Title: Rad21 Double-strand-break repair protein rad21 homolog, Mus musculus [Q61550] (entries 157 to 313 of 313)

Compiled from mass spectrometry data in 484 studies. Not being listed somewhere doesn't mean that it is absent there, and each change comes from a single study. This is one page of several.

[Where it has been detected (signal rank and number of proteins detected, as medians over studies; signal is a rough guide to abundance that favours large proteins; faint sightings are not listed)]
  spinal cord stem cell cultures — rank 2100 of 4900 (1 study)
  AML12 cells — rank 1900 of 4100 (3 studies, 1300 to 2000)
  pancreatic cancer cells — rank 2600 of 7100 (1 study)
  primary myoblasts — rank 2200 of 5000 (2 studies, 1700 to 2700)
  lung tumor-derived cells — rank 1400 of 2000 (1 study)
  distal colon — rank 2400 of 6000 (1 study)
  proximal colon — rank 2400 of 5900 (1 study)
  neuroblastoma tumor — rank 2800 of 8200 (2 studies, 2600 to 3000)
  colon — rank 2400 of 5700 (6 studies, 2000 to 3600)
  KPK cells — rank 1900 of 3700 (1 study)
  pancreatic islets — rank 2700 of 7200 (4 studies, 2400 to 3500)
  Y1 cells — rank 1900 of 3400 (1 study)
  lens — rank 1800 of 3200 (1 study)
  sciatic nerve — rank 2600 of 6700 (4 studies, 1600 to 3700)
  glomerulus — rank 2100 of 4200 (3 studies, 940 to 2500)
  lung fibroblasts — rank 2700 of 7100 (1 study)
  blood myeloid cells — rank 2500 of 6000 (1 study)
  tail tendon — rank 1500 of 2300 (1 study)
  back skin — rank 1900 of 3600 (1 study)
  small intestine — rank 2500 of 6000 (2 studies, 1800 to 3200)
  adipose tissue — rank 2600 of 6500 (1 study)
  sublingual gland — rank 2000 of 3900 (1 study)
  submandibular gland — rank 2100 of 3900 (1 study)
  CGR8 cells — rank 2600 of 6000 (1 study)
  blastocyst — rank 2200 of 4400 (3 studies, 1400 to 2600)
  alveolar macrophages — rank 2100 of 4000 (1 study)
  heart — rank 2500 of 5700 (8 studies, middle half 1900 to 3300)
  cortical astrocytes — rank 2700 of 6500 (1 study)
  jejunum — rank 2500 of 5400 (3 studies, 2000 to 2900)
  pancreatic epithelial cells — rank 2500 of 5400 (1 study)
  thoracic aorta — rank 3100 of 7900 (1 study)
  B16 cells — rank 2600 of 5600 (1 study)
  bone marrow-derived dendritic cells — rank 2000 of 3200 (1 study)
  bEnd.3 cells — rank 2600 of 5300 (2 studies, 2500 to 2700)
  aorta — rank 2400 of 4800 (1 study)
  dentate gyrus granule cell layer — rank 2200 of 3700 (1 study)
  induced regulatory T cells — rank 2200 of 3800 (1 study)
  gastrocnemius muscle — rank 2400 of 4300 (2 studies, 1100 to 3600)
  striatum — rank 2900 of 6500 (3 studies, 2500 to 4300)
  Paneth cells — rank 2500 of 4600 (1 study)
  kidney — rank 2800 of 6000 (15 studies, middle half 2000 to 3000)
  pancreas — rank 3200 of 7400 (2 studies, 3000 to 3300)
  skeletal muscle — rank 2700 of 5600 (4 studies, 1500 to 3600)
  NCU10K cells — rank 2200 of 3600 (1 study)
  calvaria — rank 2500 of 4600 (1 study)
  forepaw — rank 2200 of 3500 (1 study)
  3T3-L1 adipocytes — rank 2100 of 3000 (1 study)
  hypothalamus — rank 3200 of 7100 (3 studies, 2300 to 4500)
  heart left ventricle — rank 2400 of 4000 (2 studies, 1900 to 2900)
  lung tumor — rank 2800 of 5500 (1 study)
  tenocytes — rank 3000 of 6200 (1 study)
  Hoxb8-derived neutrophils — rank 2400 of 3900 (1 study)
  gonadal white adipocytes — rank 3400 of 7600 (1 study)
  midbrain — rank 2800 of 5100 (1 study)
  hepatocytes — rank 3300 of 7100 (2 studies, 2400 to 4200)
  liver — rank 3000 of 5800 (43 studies, middle half 2200 to 3300)
  liver-recruited macrophages — rank 2700 of 4600 (1 study)
  Paneth cells (Mus musculus with Salmonella enterica) — rank 2600 of 4600 (1 study)
  Hoxb8 progenitor cells — rank 2700 of 4800 (1 study)
  cortical cultures (Mus musculus with Human alphaherpesvirus 1) — rank 2600 of 4100 (1 study)
  dorsal root ganglion — rank 3600 of 7900 (3 studies, 3500 to 4100)
  cortical cultures — rank 2600 of 4200 (1 study)
  epididymal white adipose tissue — rank 3200 of 6200 (3 studies, 2600 to 3200)
  large intestine — rank 3600 of 7300 (1 study)
  circle of Willis — rank 2700 of 4000 (1 study)
  cardiomyocytes — rank 3300 of 5800 (2 studies, 3200 to 3400)
  hippocampal neurons — rank 3700 of 7300 (2 studies, 3400 to 4000)
  hippocampus — rank 3600 of 6900 (6 studies, 1700 to 4800)
  cecum — rank 2900 of 4200 (1 study)
  round spermatids — rank 3800 of 7000 (1 study)
  brown adipose tissue — rank 3300 of 5300 (4 studies, 2600 to 4700)
  kidney tubules — rank 3600 of 6100 (2 studies, 3300 to 3900)
  subcutaneous white adipose tissue — rank 3600 of 6100 (3 studies, 2500 to 3700)
  gonadal adipose tissue — rank 3800 of 6400 (1 study)
  cerebral cortex — rank 4100 of 7500 (2 studies, 3900 to 4300)
  brain — rank 3900 of 6800 (16 studies, middle half 3000 to 4300)
  testis — rank 4500 of 8400 (3 studies, 2500 to 4600)
  skin fibroblasts — rank 3700 of 5400 (1 study)
  mini-oocytes — rank 4000 of 6000 (1 study)
  thalamus — rank 5000 of 8800 (1 study)
  primary neurons — rank 5100 of 9200 (1 study)
  subcutaneous adipose tissue — rank 5300 of 8700 (1 study)
  visceral adipose tissue — rank 5300 of 8700 (1 study)

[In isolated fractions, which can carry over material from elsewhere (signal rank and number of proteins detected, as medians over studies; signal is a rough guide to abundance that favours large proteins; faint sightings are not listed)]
  embryonic fibroblasts, chromatin gradient fraction 2 — rank 82 of 1900 (1 study)
  embryonic fibroblasts, chromatin gradient fraction 3 — rank 110 of 990 (1 study)
  liver, pericentric heterochromatin — rank 180 of 2100 (1 study)
  embryonic stem cells, nucleus — rank 380 of 4900 (2 studies, 170 to 580)
  liver, nucleus — rank 300 of 2800 (1 study)
  brain, pericentric heterochromatin — rank 340 of 2800 (1 study)
  early differentiated embryonic stem cells, chromatin — rank 430 of 4200 (1 study)
  pluripotent stem cells, chromatin — rank 550 of 5600 (1 study)
  embryonic fibroblasts, chromatin gradient fraction 4 — rank 340 of 1900 (1 study)
  brain, nucleus — rank 450 of 3100 (1 study)
  embryonic stem cells, chromatin — rank 490 of 3400 (6 studies, 360 to 570)
  C2C12 cells, nucleus — rank 680 of 5800 (1 study)
  pancreas, soluble fraction — rank 660 of 4000 (1 study)
  embryonic stem cells, nuclear extract — rank 670 of 3200 (2 studies, 560 to 780)
  epiblast stem cells, chromatin — rank 750 of 4000 (1 study)
  forebrain excitatory neurons, nucleus — rank 610 of 2100 (1 study)
  retina outer nuclear layer, outer nuclear layer — rank 830 of 3200 (1 study)
  bone marrow neutrophils, neutrophil extracellular traps — rank 1000 of 4600 (1 study)
  brain endothelial cells, extracellular vesicles — rank 1100 of 4900 (1 study)
  J774 macrophages, light membranes — rank 900 of 3100 (1 study)
  bone marrow neutrophils, neutrophil extracellular traps (Mus musculus with SFTS virus) — rank 1300 of 4200 (1 study)
  brain microvessels, microvascular fragments — rank 1900 of 9100 (1 study)

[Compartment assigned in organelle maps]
  nucleus — kidney, liver, RAW264.7 cells

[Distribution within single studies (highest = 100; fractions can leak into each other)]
  blastocyst 100, morula 68, late 1-cell embryo 37, 4-cell embryo 37, down to MII oocytes 18
  microglia 100, BV-2 cells 19, cultured microglia 17
  cerebellum 100, hippocampus 43, cerebral cortex 37
  small intestine 100, bone marrow 90, spleen 77, lung 68, down to heart 27
  paw skin 100, sciatic nerve 22, dorsal root ganglion 20, dorsal spinal cord 11
  fractions of neural stem cells: nucleus 100, whole 15, cytosol 6
  cerebellum 100, olfactory bulb 51, septum 36, tectum 34, down to frontal cortex 26
  fractions of 4T1 cells: 2800 g pellet 100, large extracellular vesicles 89, small extracellular vesicles 86, blebbisomes 39

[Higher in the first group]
  blastocyst vs full-grown oocyte, in blastocysts from C57BL/6J female x PWK/PhJ male mice, cultured in vitro from 8-cell embryos vs full-grown oocytes of C57BL/6J female mice: quantified only in Blastocyst (n=2)
  CYLD-deficient vs wild-type, day 4 of reprogramming, in mouse embryonic fibroblasts and early iPSC colonies during reprogramming with Yamanaka factors: 1.5x (n=3)
  sepsis-associated acute kidney injury vs sepsis without kidney injury, both 24 h after LPS, in kidney of adult male C57BL/6 mice: 1.6x (n=6)
  K6W-Ub transgenic vs wild type, at postnatal day 1, in whole lenses of postnatal day 1 C57BL/6J mice: 1.3x (n=3)
  24 h 2D culture of primary hepatocytes vs whole liver, in primary hepatocytes isolated from liver of adult male C57BL/6NTac mice and 2D-cultured vs liver of adult male C57BL/6NTac mice: 3.4x (n=8)

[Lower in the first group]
  anti-CD40 + IL-4 (40 h) vs naive, in B cells purified from lymph nodes of adult C57BL/6 mice: 1.6x (n=3)
  anti-IgM + anti-CD40 + IL-4 (40 h) vs naive, in B cells purified from lymph nodes of adult C57BL/6 mice: 1.6x (n=3)
  anti-IgM + IL-4 (40 h) vs naive, in B cells purified from lymph nodes of adult C57BL/6 mice: 1.6x (n=3)
  leukemia with homozygous mutant IL7R vs control pro/pre-B cells, in sorted CD45-intermediate B220-intermediate IgM-negative pro- and pre-B cell precursors from bone marrow of mice: 1.6x (n=3)
  4 weeks vs 1 week of age, in brain of C57BL/6J mice: 1.5x (n=9)
  CD3/CD28 stimulation for 48 h vs not stimulated, Foxk1 knockout, in CD8+ T cells from wild-type mice: 1.7x (n=4)
  young plasma sEV injection vs PBS injection, in hippocampus of 21-month-old male C57BL/6J mice: 2.2x (n=4)
  hypoxia (10% O2) 48 h vs normoxia, in mouse HL-1 cardiomyocyte cells: 2.6x (n=3)
  4 weeks vs 1 week of age, in kidney of C57BL/6J mice: 1.8x (n=10)
  postnatal day 1 vs embryonic day 15.5, wild type, in whole lenses of postnatal day 1 C57BL/6J mice vs whole lenses of embryonic day 15.5 C57BL/6J mice: 1.4x (n=3)
  Neisseria OMVs (50 µg/mL, 24 h) vs PBS, in mouse macrophages in culture: 1.6x (n=3)
  IgE and IL-4 vs untreated, in cultured primary mouse mast cells: 1.7x (n=4)
  IL-4 and IL-33 vs untreated, in cultured primary mouse mast cells: 1.6x (n=4)
  IgE, IL-4 and IL-33 vs untreated, in cultured primary mouse mast cells: 2.1x (n=4)
  valinomycin vs vehicle, in mouse NIH-3T3 fibroblasts: 2x (n=3)
  beta-cell Vps41 knockout vs floxed control, in pancreatic islets of female mice: 1.5x (n=3)
  zygotene vs leptotene spermatocytes, in sorted male germ cells from mouse testis: 2.9x (n=3)
  cold (5 °C) vs thermoneutral (30 °C), 3 weeks, in subcutaneous white adipose tissue of male C57BL/6J mice: 1.6x (n=5)
  NHWD870 (4 mg/kg, 3 weeks) vs untreated, in testis of six-week-old male C57 mice: 1.3x (n=3)

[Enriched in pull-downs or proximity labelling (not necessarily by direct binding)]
  EdU pulse-chase (2 h) vs DMSO control with 2 h chase, in streptavidin pull-downs of EdU-labelled DNA-bound proteins from murine polyomavirus-infected C57 mouse embryonic fibroblasts: 27x (n=5)
  Flag-SUZ12-L pull-down vs untagged Suz12 knockout, in anti-FLAG pull-downs from nuclear extracts of mouse embryonic stem cells: quantified only in SUZ12-L rescue (n=3)
  Foxl2 ChIP-SICAP vs no-antibody control, in ovaries of adult mice, chromatin pull-downs: quantified only in Foxl2 ChIP (n=2)

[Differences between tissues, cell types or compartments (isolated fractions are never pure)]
  brain capillary fraction vs whole brain lysate, in Mus musculus: 3.2x higher (n=4)
  isolated brain endothelial cells vs full brain tissue, in Mus musculus: 13x higher (n=4)
  cerebellum vs frontal cortex, in Mus musculus: 3.8x higher (n=8)
  dorsal spinal cord vs dorsal root ganglia, in Mus musculus: 1.9x lower (n=6)
  nuclear extract vs cytosolic fraction, in fractions of E14 mouse embryonic stem cells: quantified only in Nuclear extract (n=2)
  villi vs crypts, both pair-fed, in Mus musculus: 1.9x lower (n=7)
  kidney vs brain, in Mus musculus: 1.3x higher (n=2)
  kidney vs liver, ZT10, in Mus musculus nuclear extract: 1.9x higher (n=3)
  Lgr5-high cells vs Lgr5-low cells, in Mus musculus: 2.2x lower (n=12)
  nucleus vs whole cell input, in mouse neural stem cells: 6.3x higher (n=4)
  nucleus vs cytosol, in mouse neural stem cells: 16x higher (n=4)
  sorted mast cells vs total peritoneal exudate cells, in Mus musculus: 1.6x higher (n=6)
  podocytes vs endothelial cells, in Mus musculus: 1.9x lower (n=5)
  outer nuclear layer vs photoreceptor segments, in control mice, in Mus musculus: 13x higher (n=6)
  exosomes vs parental cell lysate, in Mus musculus T-cell blasts: 130x lower (n=3)
  TIS vs parental cell lysate, in Mus musculus T-cell blasts: 62x lower (n=3)